== RPL15, Large ribosomal subunit protein eL15 in Homo sapiens (entries 1 to 263 of 1315) ==

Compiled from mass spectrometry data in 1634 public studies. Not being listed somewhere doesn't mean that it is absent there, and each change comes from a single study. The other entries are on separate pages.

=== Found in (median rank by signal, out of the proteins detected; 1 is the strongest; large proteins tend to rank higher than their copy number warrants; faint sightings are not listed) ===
- pelvis bone marrow  rank 42 of 5500 (1 study)
- OV81.2 cells  rank 51 of 7200 (1 study)
- patient-derived tumoroids  rank 50 of 6600 (1 study)
- SK-HEP-1 cells  rank 41 of 3600 (1 study)
- lymphoma cell lines  rank 76 of 9100 (1 study)
- cytotrophoblast progenitor cells  rank 44 of 2900 (1 study)
- CD8+ CAR-T cells  rank 68 of 6400 (1 study)
- vertebra bone marrow  rank 65 of 5400 (1 study)
- OV231 cells  rank 78 of 7200 (1 study)
- HEK293A cells  rank 63 of 4400 (1 study)
- HEK293 Flp-In cells  rank 90 of 8400 (1 study)
- limbal epithelial stem cells  rank 63 of 4100 (1 study)
- NLF cells  rank 60 of 3600 (1 study)
- CHP-212 cells  rank 45 of 1900 (1 study)
- A549-ACE2 cells (Homo sapiens with Severe acute respiratory syndrome-related coronavirus)  rank 78 of 5700 (1 study)
- SEM cells  rank 97 of 8100 (1 study)
- cultured cancer cells  rank 100 of 8300 (1 study)
- NCI-H660 cells  rank 110 of 9500 (1 study)
- KM12C cells  rank 95 of 6800 (1 study)
- rectal cancer  rank 74 of 4000 (1 study)
- skin dermal-epidermal junction  rank 38 of 920 (1 study)
- KM12SM cells  rank 100 of 6700 (1 study)
- QH cells  rank 76 of 3500 (1 study)
- SCC61 cells  rank 74 of 3300 (1 study)
- SK-MEL-2 cells  rank 100 of 6600 (1 study)
- BLM cells  rank 110 of 7700 (1 study)
- RD cells  rank 120 of 7700 (2 studies, 110 to 120)
- Flp-In 293 cells  rank 120 of 7700 (1 study)
- OE33 cells  rank 90 of 4600 (2 studies, 69 to 110)
- NBL-S cells  rank 85 of 3900 (1 study)
- cholangiocytes  rank 120 of 7500 (1 study)
- ES-2 cells  rank 95 of 4800 (1 study)
- trophectoderm-like cells  rank 130 of 8600 (1 study)
- skull bone marrow  rank 92 of 4300 (1 study)
- pelvis  rank 100 of 5400 (1 study)
- A2780 cells  rank 120 of 7300 (3 studies, 94 to 120)
- LPS141 cells  rank 120 of 6600 (1 study)
- hESC-derived organoids  rank 130 of 7200 (1 study)
- SK-MEL-147 cells  rank 140 of 8000 (1 study)
- SK-MEL-239 cells  rank 100 of 4700 (1 study)
- LS180 cells  rank 160 of 11000 (1 study)
- hematopoietic stem cells  rank 91 of 3500 (1 study)
- SK-MEL-28 cells  rank 130 of 7000 (2 studies, 120 to 140)
- NCI-H2030 cells  rank 120 of 5600 (2 studies, 110 to 130)
- SD-1 cells  rank 120 of 5700 (1 study)
- HT-29 cells  rank 140 of 7100 (6 studies, 31 to 1300)
- IGROV1 cells  rank 120 of 5200 (1 study)
- colorectal adenoma  rank 120 of 5200 (2 studies, 74 to 160)
- LNCaP AI cells  rank 140 of 6700 (1 study)
- PEO1 cells  rank 130 of 6300 (1 study)
- JeKo-1 cells  rank 130 of 5500 (1 study)
- bronchial epithelial cells (Homo sapiens with Severe acute respiratory syndrome-related coronavirus)  rank 120 of 5400 (1 study)
- Huh7 xenograft tumor (Homo sapiens with Mus musculus)  rank 110 of 4400 (1 study)
- SW480 cells  rank 140 of 6500 (9 studies, middle half 120 to 200)
- bronchial epithelial cells (Homo sapiens with Severe acute respiratory syndrome coronavirus 2)  rank 130 of 5400 (1 study)
- NIH:OVCAR-3 cells  rank 120 of 4900 (1 study)
- HEK293T cells (Homo sapiens with Severe acute respiratory syndrome coronavirus 2)  rank 130 of 5200 (1 study)
- SIG-M5 cells  rank 140 of 5800 (1 study)
- HMEC-1 cells  rank 100 of 3300 (1 study)
- IMR-90 cells  rank 160 of 7500 (1 study)
- AC16 cells  rank 150 of 6500 (2 studies, 140 to 160)
- TIG-3 cells  rank 150 of 6700 (1 study)
- liver sinusoidal endothelial cells  rank 150 of 6800 (1 study)
- imBMEP-A cells  rank 110 of 3500 (1 study)
- iPSC-derived cardiomyocyte differentiation culture  rank 120 of 4400 (1 study)
- MelJuSo cells  rank 130 of 5000 (2 studies, 99 to 170)
- iPSC-derived cardiac cells  rank 160 of 6800 (1 study)
- A431 cells  rank 150 of 6200 (4 studies, 72 to 280)
- H9 embryonic stem cells  rank 130 of 4600 (1 study)
- UT-7 cells  rank 150 of 5900 (1 study)
- DU145 cells  rank 150 of 6200 (2 studies, 140 to 160)
- PLB-985 cells  rank 150 of 5900 (1 study)
- KG-1 cells  rank 150 of 6000 (1 study)
- H1975 cells  rank 110 of 3000 (1 study)
- MM6 cells  rank 150 of 5900 (1 study)
- DAOY cells  rank 150 of 5900 (2 studies, 120 to 190)
- OCI-AML5 cells  rank 150 of 5900 (1 study)
- H1944 cells  rank 100 of 2700 (1 study)
- HAP1 cells  rank 170 of 7000 (12 studies, middle half 130 to 340)
- N/TERT keratinocytes  rank 140 of 4700 (1 study)
- JSQ-3 cells  rank 120 of 3300 (1 study)
- KCNR cells  rank 190 of 8700 (1 study)
- C3A cells  rank 120 of 3400 (1 study)
- U1 cells (Homo sapiens with Human immunodeficiency virus 1)  rank 170 of 6400 (1 study)
- Merkel cell carcinoma xenograft tumor (Homo sapiens with Mus musculus)  rank 220 of 11000 (1 study)
- CD4+ CAR-T cells  rank 150 of 5100 (1 study)
- umbilical vein endothelial cells  rank 140 of 4100 (6 studies, 64 to 290)
- Mono-Mac-6 cells  rank 160 of 6000 (1 study)
- HT-1080 cells  rank 150 of 5000 (5 studies, 74 to 210)
- pericytes  rank 170 of 6500 (1 study)
- OVSAHO cells  rank 150 of 5000 (1 study)
- QBI-293 cells  rank 180 of 7000 (1 study)
- KM12L4a cells  rank 160 of 5600 (1 study)
- U251 cells  rank 160 of 5400 (3 studies, 68 to 280)
- LN-18 cells  rank 100 of 2300 (1 study)
- BE(2)-C cells  rank 160 of 5400 (2 studies, 120 to 200)
- LP-1 cells  rank 200 of 8100 (1 study)
- HMy2.C1R cells  rank 200 of 7700 (1 study)
- MV4-11 cells  rank 180 of 6300 (6 studies, 130 to 220)
- OPM-2 cells  rank 200 of 8100 (1 study)
- LS1034 cells  rank 200 of 7900 (1 study)
- pluripotent stem cells  rank 170 of 5600 (1 study)
- glioma stem cells  rank 190 of 7000 (3 studies, 92 to 280)
- HEL92.1.7 cells  rank 170 of 5800 (1 study)
- choroid plexus organoids  rank 180 of 6300 (1 study)
- EOL-1 cells  rank 170 of 5900 (1 study)
- hepatic stellate cells  rank 180 of 6400 (1 study)
- T-REx-293 cells  rank 190 of 7100 (2 studies, 110 to 270)
- medulloblastoma tumor  rank 210 of 8300 (1 study)
- MAST109 cells  rank 210 of 8700 (1 study)
- metastatic pancreatic ductal adenocarcinoma tumor  rank 190 of 7000 (1 study)
- PC-3 and PC-3M cells  rank 120 of 2600 (1 study)
- BT40 cells  rank 160 of 4600 (1 study)
- SH-SY5Y cells  rank 190 of 7100 (16 studies, middle half 130 to 260)
- CHME3 cells  rank 140 of 3800 (1 study)
- OCI-AML2 cells  rank 170 of 5200 (2 studies, 160 to 180)
- transplanted colon organoids  rank 160 of 4700 (1 study)
- adipose-derived stem cells  rank 130 of 3100 (1 study)
- PL-21 cells  rank 180 of 5700 (1 study)
- aortic smooth muscle cells  rank 170 of 5300 (1 study)
- OCI-AML3 cells  rank 160 of 4300 (3 studies, 77 to 190)
- Mast97 cells  rank 230 of 8700 (1 study)
- pancreas  rank 140 of 3600 (6 studies, 110 to 180)
- RS4;11 cells  rank 190 of 5800 (1 study)
- SET-2 cells  rank 190 of 5900 (1 study)
- U-937 cells  rank 170 of 4900 (7 studies, 130 to 640)
- SW1463 cells  rank 230 of 8600 (1 study)
- kidney tubules  rank 180 of 5000 (1 study)
- THP-1 cells (Homo sapiens with Semliki Forest virus)  rank 180 of 4900 (1 study)
- LS174T cells  rank 170 of 4700 (2 studies, 150 to 190)
- SW620 cells  rank 180 of 5000 (6 studies, 97 to 290)
- MM.1S cells  rank 190 of 5600 (8 studies, middle half 170 to 390)
- NCI-H1975 cells  rank 190 of 5500 (2 studies, 160 to 220)
- pancreatic cancer cells  rank 200 of 6300 (3 studies, 43 to 1200)
- exocrine pancreas parenchyma  rank 130 of 2500 (1 study)
- Huh7 cells  rank 210 of 6500 (14 studies, middle half 180 to 290)
- exocrine pancreas  rank 190 of 5800 (2 studies, 160 to 230)
- 143B cells  rank 170 of 4500 (1 study)
- MEG-01 cells  rank 220 of 7300 (2 studies, 200 to 230)
- T cells  rank 160 of 3700 (7 studies, 84 to 790)
- HD-MB03 cells  rank 170 of 4300 (2 studies, 93 to 240)
- SKM-1 cells  rank 200 of 6000 (1 study)
- 22Rv1 cells  rank 180 of 5100 (9 studies, middle half 160 to 400)
- bronchial epithelial cells  rank 160 of 3700 (3 studies, 120 to 200)
- KURAMOCHI cells  rank 180 of 5100 (1 study)
- cardiac microtissue  rank 150 of 3300 (1 study)
- KG-1a cells  rank 200 of 6000 (1 study)
- MD55A3 cells  rank 230 of 7700 (1 study)
- OVCAR-8 cells  rank 200 of 6000 (3 studies, 190 to 230)
- KM12 cells  rank 200 of 5500 (2 studies, 100 to 290)
- MOLM-13 cells  rank 180 of 4800 (4 studies, 130 to 250)
- PANC-1 cells  rank 200 of 5300 (9 studies, middle half 170 to 240)
- MDA-MB-415 cells  rank 170 of 4000 (1 study)
- cultured adipocytes  rank 210 of 6000 (1 study)
- A549-ACE2 cells (Homo sapiens with Severe acute respiratory syndrome coronavirus 2)  rank 200 of 5700 (3 studies, 76 to 380)
- HEK293 cells  rank 200 of 5400 (53 studies, middle half 140 to 330)
- SW48 cells  rank 160 of 3400 (1 study)
- PSN1 cells  rank 260 of 8900 (1 study)
- MCF10A cells  rank 160 of 3400 (11 studies, middle half 130 to 220)
- K562 cells  rank 210 of 5900 (24 studies, middle half 110 to 450)
- iPSC-derived myoblasts  rank 210 of 5700 (1 study)
- CD34+ hematopoietic stem/progenitor cells  rank 230 of 7000 (1 study)
- H441 cells  rank 240 of 7600 (3 studies, 230 to 1500)
- DLD-1 cells  rank 170 of 3800 (9 studies, middle half 100 to 240)
- HEK293T cells  rank 200 of 5100 (48 studies, middle half 150 to 410)
- 293T cells  rank 210 of 5400 (2 studies, 97 to 320)
- BxPC-3 cells  rank 150 of 2800 (4 studies, 86 to 270)
- OVCAR-3 cells  rank 240 of 7300 (3 studies, 84 to 330)
- ML-2 cells  rank 220 of 5800 (1 study)
- mobilized peripheral blood CD34+ cells  rank 260 of 8300 (1 study)
- valve interstitial cells  rank 250 of 7600 (1 study)
- H1792 cells  rank 160 of 2900 (1 study)
- EGI-1 cells  rank 220 of 5800 (1 study)
- fibroblasts  rank 220 of 5700 (6 studies, 64 to 1300)
- induced pluripotent stem cells  rank 240 of 7000 (20 studies, middle half 120 to 320)
- BT-549 cells  rank 220 of 5900 (4 studies, 110 to 1300)
- induced hepatocytes  rank 220 of 5900 (1 study)
- mesenchymal stem cells  rank 200 of 4800 (4 studies, 110 to 340)
- SQ20B cells  rank 170 of 3200 (1 study)
- A549-ACE2 cells  rank 230 of 5700 (3 studies, 89 to 330)
- OMM2.3 cells  rank 170 of 3300 (1 study)
- H1299 cells  rank 260 of 7300 (3 studies, 150 to 480)
- H460 cells  rank 210 of 4800 (2 studies, 110 to 310)
- embryo  rank 100 of 1200 (1 study)
- CaOV3 cells  rank 220 of 5000 (1 study)
- leukemic stem/progenitor cells  rank 270 of 7800 (1 study)
- SCC-25 cells  rank 180 of 3300 (1 study)
- astrocytes  rank 190 of 4000 (3 studies, 77 to 1500)
- SKOV3-IP1 cells  rank 240 of 6300 (1 study)
- nasal epithelium ALI culture (Homo sapiens with Severe acute respiratory syndrome coronavirus 2)  rank 200 of 4300 (1 study)
- Huh7 cells (Homo sapiens with Zika virus)  rank 130 of 1800 (1 study)
- HepG2 cells  rank 230 of 5700 (22 studies, middle half 120 to 350)
- ME-1 cells  rank 240 of 5800 (1 study)
- RPE1 cells  rank 170 of 3000 (5 studies, 120 to 340)
- endothelial colony forming cells  rank 280 of 8300 (1 study)
- Expi293F cells  rank 180 of 3400 (1 study)
- A375 cells  rank 240 of 5600 (16 studies, middle half 180 to 290)
- colon cancer cells  rank 250 of 6100 (1 study)
- ACH-3P cells  rank 160 of 2600 (1 study)
- GAMG cells  rank 260 of 7000 (2 studies, 240 to 290)
- RKO cells  rank 230 of 5200 (9 studies, middle half 200 to 590)
- SK-N-BE(2)-C cells  rank 220 of 4700 (1 study)
- melanoma  rank 270 of 7300 (3 studies, 170 to 310)
- oral squamous cell carcinoma  rank 220 of 4600 (1 study)
- HCT116 cells  rank 230 of 5100 (34 studies, middle half 160 to 480)
- HMC3 cells  rank 290 of 8100 (2 studies, 220 to 360)
- blastocyst  rank 240 of 5800 (1 study)
- LNCaP cells  rank 230 of 5000 (8 studies, middle half 120 to 280)
- Huh7 cells (Homo sapiens with Dengue virus)  rank 140 of 1800 (1 study)
- nasal epithelium ALI culture  rank 210 of 4300 (1 study)
- SCaBER cells  rank 240 of 5400 (1 study)
- A549 cells (Homo sapiens with Influenza A virus)  rank 270 of 7100 (4 studies, 180 to 600)
- bone marrow  rank 200 of 3800 (2 studies, 180 to 220)
- glioblastoma stem cells  rank 180 of 2900 (2 studies, 130 to 220)
- neuroepithelial stem cells  rank 190 of 3200 (1 study)
- mature scar  rank 120 of 1400 (1 study)
- AML blasts  rank 250 of 5800 (2 studies, 65 to 430)
- PNT1A cells  rank 240 of 5300 (1 study)
- VL-17A cells  rank 260 of 6100 (1 study)
- bone marrow mesenchymal stem cells  rank 210 of 4000 (3 studies, 180 to 380)
- brain endothelial cells  rank 310 of 8500 (1 study)
- HSMM-C3 cells  rank 210 of 4100 (1 study)
- AML cells  rank 260 of 5800 (4 studies, 130 to 870)
- intermediate monocytes  rank 210 of 4100 (1 study)
- VCaP cells  rank 260 of 6300 (2 studies, 190 to 340)
- NB4 cells  rank 230 of 4900 (2 studies, 200 to 270)
- ventricular zone  rank 170 of 2600 (1 study)
- gastric cancer cell lines  rank 290 of 7500 (1 study)
- SaOS-2 cells  rank 280 of 7000 (1 study)
- astrocytes (Homo sapiens with Severe acute respiratory syndrome coronavirus 2)  rank 250 of 5600 (1 study)
- SK-N-SH cells  rank 190 of 3300 (1 study)
- CuFi-5 cells  rank 200 of 3700 (1 study)
- colon goblet cells  rank 280 of 6800 (1 study)
- lung endothelial cells  rank 310 of 8500 (1 study)
- lung alveoli  rank 140 of 1700 (1 study)
- 1321N1 cells  rank 350 of 11000 (1 study)
- A375R cells  rank 260 of 5600 (1 study)
- NCI-H23 cells  rank 250 of 5400 (2 studies, 190 to 320)
- HCCLM3 cells  rank 260 of 5800 (1 study)
- kidney endothelial cells  rank 320 of 8500 (1 study)
- SK-N-SH cells (Homo sapiens with Japanese encephalitis virus)  rank 200 of 3200 (1 study)
- low-density neutrophils  rank 200 of 3200 (1 study)
- AGS cells  rank 250 of 5300 (3 studies, 150 to 550)
- Huh7 cells (Homo sapiens with MERS coronavirus)  rank 290 of 6900 (1 study)
- Jurkat cells  rank 250 of 5000 (20 studies, middle half 190 to 310)
- HFF-1 cells (Homo sapiens with Monkeypox virus)  rank 190 of 3000 (1 study)
- iPSC-derived midbrain progenitor cells  rank 290 of 6700 (1 study)
- MUTZ-3 cells  rank 230 of 4200 (1 study)
- Burkitt lymphoma tumor  rank 250 of 4900 (1 study)
- astrocytes (Homo sapiens with Human immunodeficiency virus 1 with Severe acute respiratory syndrome coronavirus 2)  rank 260 of 5600 (1 study)
- HFF-1 cells  rank 240 of 4700 (4 studies, 180 to 350)
- BJ-5ta cells  rank 280 of 6400 (1 study)
- vertebra  rank 270 of 5700 (1 study)
- lung airway cells  rank 140 of 1500 (1 study)
- MFM223 and MDA-MB-231 cells  rank 300 of 6900 (1 study)
- A549 cells  rank 280 of 6200 (33 studies, middle half 180 to 640)
- 2102Ep cells  rank 200 of 3200 (1 study)
- Ewing sarcoma cells  rank 310 of 7300 (1 study)
- cortical plate  rank 180 of 2600 (1 study)
- OMM2.5 cells  rank 210 of 3400 (1 study)
- naive T cells  rank 270 of 5400 (1 study)
- 293T cells (Homo sapiens with Severe acute respiratory syndrome coronavirus 2)  rank 320 of 7600 (1 study)
- naive B cells  rank 210 of 3300 (2 studies, 190 to 240)